Ntrk1 – High affinity nerve growth factor receptor, Mus musculus [Q3UFB7]

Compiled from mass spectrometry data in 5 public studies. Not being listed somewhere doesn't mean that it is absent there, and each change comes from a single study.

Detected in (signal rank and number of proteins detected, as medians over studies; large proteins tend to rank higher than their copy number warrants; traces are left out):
cerebrospinal fluid  no. 1000 of 1900 (1 study)
striatum  no. 4500 of 7800 (1 study)
dorsal root ganglion  no. 4900 of 8800 (2 studies)

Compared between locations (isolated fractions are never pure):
cranial vs spinal motor neurons, both untreated at 0 h [Mus musculus]: 2.7× higher (n=2)